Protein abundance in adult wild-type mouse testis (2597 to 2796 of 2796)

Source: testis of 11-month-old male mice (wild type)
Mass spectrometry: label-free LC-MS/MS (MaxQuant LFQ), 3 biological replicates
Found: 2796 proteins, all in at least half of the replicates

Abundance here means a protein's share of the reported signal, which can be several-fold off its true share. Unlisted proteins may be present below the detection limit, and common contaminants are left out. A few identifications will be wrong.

gene	description	share (ppm)
Usp19	Ubiquitin carboxyl-terminal hydrolase 19	11
Cpn2	Carboxypeptidase N subunit 2	11
Slc25a24	Mitochondrial adenyl nucleotide antiporter SLC25A24	11
Pcolce	Procollagen C-endopeptidase enhancer 1	11
Habp4	Intracellular hyaluronan-binding protein 4	11
H2-Q10	H-2 class I histocompatibility antigen, Q10 alpha chain	11
Dnai2	Dynein axonemal intermediate chain 2	11
Xpo6	Exportin-6	11
Msra	Mitochondrial peptide methionine sulfoxide reductase	11
Rab3a	Ras-related protein Rab-3A	11
Cdk2	Cyclin-dependent kinase 2	11
Pi4ka	Phosphatidylinositol 4-kinase alpha	11
Tnfaip8	Tumor necrosis factor alpha-induced protein 8	11
Rab3gap2	Rab3 GTPase-activating protein non-catalytic subunit	11
Fgl2	Fibroleukin	11
Pitpnb	Phosphatidylinositol transfer protein beta isoform	11
Syvn1	E3 ubiquitin-protein ligase synoviolin	11
Lipa	Lysosomal acid lipase/cholesteryl ester hydrolase	11
Mms19	MMS19 nucleotide excision repair protein homolog	11
Wdr13	WD repeat-containing protein 13	11
Mov10	Putative helicase MOV-10	11
Steap3	Metalloreductase STEAP3	11
Xdh	Xanthine dehydrogenase/oxidase	11
Emb	Embigin	11
Srp14	Signal recognition particle 14 kDa protein	11
Polb	DNA polymerase beta	11
Yap1	Transcriptional coactivator YAP1	11
Ttc27	Tetratricopeptide repeat protein 27	11
Isca2	Iron-sulfur cluster assembly 2 homolog, mitochondrial	11
Slirp	SRA stem-loop-interacting RNA-binding protein, mitochondrial	10
Gga1	ADP-ribosylation factor-binding protein GGA1	10
Pkn1	Serine/threonine-protein kinase N1	10
Nt5dc1	5'-nucleotidase domain-containing protein 1	10
C9	Complement component C9	10
Aldoc	Fructose-bisphosphate aldolase C	10
Prss58	Putative inactive serine protease 58	10
Agk	Acylglycerol kinase, mitochondrial	10
Ubl7	Ubiquitin-like protein 7	10
Spatc1l	Speriolin-like protein	10
Aifm2	Ferroptosis suppressor protein 1	10
Morc3	MORC family CW-type zinc finger protein 3	10
Wdr5	WD repeat-containing protein 5	10
Xpo5	Exportin-5	10
Tbce	Tubulin-specific chaperone E	10
Ubxn11	UBX domain-containing protein 11	10
Capn1	Calpain-1 catalytic subunit	10
Dync2i2	Cytoplasmic dynein 2 intermediate chain 2	10
Nphp1	Nephrocystin-1	10
Necap2	Adaptin ear-binding coat-associated protein 2	9.9
Rpe	Ribulose-phosphate 3-epimerase	9.9
Gabarapl1/Gabarap	Gamma-aminobutyric acid receptor-associated protein-like 1	9.9
Nmd3	60S ribosomal export protein NMD3	9.9
Ssx2ip	Afadin- and alpha-actinin-binding protein	9.8
Dguok	Deoxyguanosine kinase, mitochondrial	9.7
Tmem33	Transmembrane protein 33	9.7
Lyplal1	Lysophospholipase-like protein 1	9.7
Qsox1	Sulfhydryl oxidase 1	9.7
Rbm46	Probable RNA-binding protein 46	9.7
Gfm1	Elongation factor G, mitochondrial	9.6
Radil	Ras-associating and dilute domain-containing protein	9.6
Nup133	Nuclear pore complex protein Nup133	9.4
Smc1a	Structural maintenance of chromosomes protein 1A	9.4
Lmcd1	LIM and cysteine-rich domains protein 1	9.4
Hormad1	HORMA domain-containing protein 1	9.4
Sufu	Suppressor of fused homolog	9.4
Gda	Guanine deaminase	9.4
Ciao1	Probable cytosolic iron-sulfur protein assembly protein CIAO1	9.3
Clec10a	C-type lectin domain family 10 member A	9.3
Mapre2	Microtubule-associated protein RP/EB family member 2	9.1
Limd2	LIM domain-containing protein 2	9.1
Rsl1d1	Ribosomal L1 domain-containing protein 1	9
Chmp5	Charged multivesicular body protein 5	9
Gigyf2	GRB10-interacting GYF protein 2	8.9
Nup107	Nuclear pore complex protein Nup107	8.9
Arxes2/Arxes1	Adipocyte-related X-chromosome expressed sequence 2	8.8
Nisch	Nischarin	8.8
Nhp2	H/ACA ribonucleoprotein complex subunit 2	8.7
Sdcbp	Syntenin-1	8.6
Exoc6b	Exocyst complex component 6B	8.6
Ralgapb	Ral GTPase-activating protein subunit beta	8.6
Ddx21	Nucleolar RNA helicase 2	8.6
Rabl2	Rab-like protein 2A	8.6
Retreg3	Reticulophagy regulator 3	8.6
Dennd10	DENN domain-containing protein 10	8.5
Ggt5	Glutathione hydrolase 5 proenzyme	8.5
Pi4k2a	Phosphatidylinositol 4-kinase type 2-alpha	8.5
Nek9	Serine/threonine-protein kinase Nek9	8.4
Mbd3	Methyl-CpG-binding domain protein 3	8.4
Itgav	Integrin alpha-V	8.4
Nup98	Nuclear pore complex protein Nup98-Nup96	8.3
Pwwp3b	PWWP domain-containing DNA repair factor 3B	8.3
Xpnpep3	Xaa-Pro aminopeptidase 3	8.2
Lin7c	Protein lin-7 homolog C	8.2
Rab3gap1	Rab3 GTPase-activating protein catalytic subunit	8.2
Lgals3	Galectin-3	8.1
Brd3	Bromodomain-containing protein 3	8.1
Rpia	Ribose-5-phosphate isomerase	8.1
Ppil4	Peptidyl-prolyl cis-trans isomerase-like 4	8.1
Rabgap1	Rab GTPase-activating protein 1	8
Bles03	UPF0696 protein C11orf68 homolog	8
Map2k4	Dual specificity mitogen-activated protein kinase kinase 4	8
Faah	Fatty-acid amide hydrolase 1	8
Commd1	COMM domain-containing protein 1	8
Slc25a11	Mitochondrial 2-oxoglutarate/malate carrier protein	8
Dcakd	Dephospho-CoA kinase domain-containing protein	8
Septin8	Septin-8	8
Vps45	Vacuolar protein sorting-associated protein 45	7.9
Cdc73	Parafibromin	7.9
Emc2	ER membrane protein complex subunit 2	7.9
Ntmt1	N-terminal Xaa-Pro-Lys N-methyltransferase 1	7.8
Ddi2	Protein DDI1 homolog 2	7.8
Fcho2	F-BAR domain only protein 2	7.7
Aup1	Lipid droplet-regulating VLDL assembly factor AUP1	7.7
Elp2	Elongator complex protein 2	7.6
Slc25a18	Mitochondrial glutamate carrier 2	7.6
Dnajc15	DnaJ homolog subfamily C member 15	7.6
Vma22	Vacuolar ATPase assembly protein VMA22	7.6
Ptpmt1	Phosphatidylglycerophosphatase and protein-tyrosine phosphatase 1	7.5
Cap2	Adenylyl cyclase-associated protein 2	7.5
Cd2bp2	CD2 antigen cytoplasmic tail-binding protein 2	7.5
Bcam	Basal cell adhesion molecule	7.5
Mtmr9	Myotubularin-related protein 9	7.4
Iqcg	Dynein regulatory complex protein 9	7.4
Akt1	RAC-alpha serine/threonine-protein kinase	7.4
Fmr1	Fragile X messenger ribonucleoprotein 1	7.3
Dhrs11	Dehydrogenase/reductase SDR family member 11	7.2
Mob4	MOB-like protein phocein	7.1
Baiap2	BAR/IMD domain-containing adapter protein 2	7.1
Tsfm	Elongation factor Ts, mitochondrial	7.1
Glmn	Glomulin	7.1
Ncf2	Neutrophil cytosol factor 2	7.1
Fam118a	Protein FAM118A	7
Abca5	Cholesterol transporter ABCA5	7
Dydc1	DPY30 domain-containing protein 1	7
Sec24a	Protein transport protein Sec24A	7
Sod3	Extracellular superoxide dismutase [Cu-Zn]	7
Map4k4/Mink1/Tnik	Mitogen-activated protein kinase kinase kinase kinase 4	6.9
Papss1	Bifunctional 3'-phosphoadenosine 5'-phosphosulfate synthase 1	6.8
Npr1	Atrial natriuretic peptide receptor 1	6.8
Hccs	Holocytochrome c-type synthase	6.8
Vps36	Vacuolar protein-sorting-associated protein 36	6.7
Diaph1	Protein diaphanous homolog 1	6.7
Vps16	Vacuolar protein sorting-associated protein 16 homolog	6.7
Scara5	Scavenger receptor class A member 5	6.6
Katnb1	Katanin p80 WD40 repeat-containing subunit B1	6.6
Cand2	Cullin-associated NEDD8-dissociated protein 2	6.6
Iqcb1	IQ calmodulin-binding motif-containing protein 1	6.5
Nckap1	Nck-associated protein 1	6.5
Trappc12	Trafficking protein particle complex subunit 12	6.5
Stk3	Serine/threonine-protein kinase 3	6.5
Mtor	Serine/threonine-protein kinase mTOR	6.4
Nup35	Nucleoporin NUP35	6.4
Tmem126a	Transmembrane protein 126A	6.4
Nif3l1	NIF3-like protein 1	6.4
Ufsp2	Ufm1-specific protease 2	6.4
Haus1	HAUS augmin-like complex subunit 1	6.4
Mapkapk3/Mapkapk2/Tssk3/…	MAP kinase-activated protein kinase 3	6.4
Ddx3y	ATP-dependent RNA helicase DDX3Y	6.2
Q9CYI0	Protein Njmu-R1	6.2
Stambp	STAM-binding protein	6.2
Exd2	Exonuclease 3'-5' domain-containing protein 2	6.2
Slk	STE20-like serine/threonine-protein kinase	6.2
Elp3	Elongator complex protein 3	6.2
Ppfibp1	Liprin-beta-1	6.2
Osgep	tRNA N6-adenosine threonylcarbamoyltransferase	6.2
Stx8	Syntaxin-8	6.1
Nup214	Nuclear pore complex protein Nup214	6.1
Pus10	tRNA pseudouridine synthase Pus10	6.1
Toe1	Target of EGR1 protein 1	6
Q8VE95	UPF0598 protein C8orf82 homolog	6
Rars2	Probable arginine--tRNA ligase, mitochondrial	5.9
Niban2	Protein Niban 2	5.9
Tjp2	Tight junction protein 2	5.8
Heatr5b	HEAT repeat-containing protein 5B	5.7
Pacsin3	Protein kinase C and casein kinase II substrate protein 3	5.7
Nhlrc3	NHL repeat-containing protein 3	5.7
Cnot11	CCR4-NOT transcription complex subunit 11	5.6
Gipc3	PDZ domain-containing protein GIPC3	5.6
Decr2	Peroxisomal 2,4-dienoyl-CoA reductase [(3E)-enoyl-CoA-producing]	5.5
Bbs7	BBSome complex member BBS7	5.5
Ctss	Cathepsin S	5.4
Taf9b/Taf9	Transcription initiation factor TFIID subunit 9B	5.4
Rfk	Riboflavin kinase	5.4
Inpp5b	Type II inositol 1,4,5-trisphosphate 5-phosphatase	5.3
Cnp	2',3'-cyclic-nucleotide 3'-phosphodiesterase	5.2
Gyg1	Glycogenin-1	5
Dkc1	H/ACA ribonucleoprotein complex subunit DKC1	5
Pir	Pirin	4.9
Zbbx	Zinc finger B-box domain-containing protein 1	4.8
Prps2	Ribose-phosphate pyrophosphokinase 2	4.5
Uqcc3	Ubiquinol-cytochrome-c reductase complex assembly factor 3	4.5
Ubtf	Nucleolar transcription factor 1	4.5
Flii	Protein flightless-1 homolog	4.4
Gatd1	Glutamine amidotransferase-like class 1 domain-containing protein 1	4.3
Xab2	Pre-mRNA-splicing factor SYF1	4.1
Cd200	OX-2 membrane glycoprotein	4.1
Cd151	CD151 antigen	3.8
Slc38a10	Solute carrier family 38 member 10	3.5
Pex5	Peroxisomal targeting signal 1 receptor	3.1
Lifr	Leukemia inhibitory factor receptor	2.1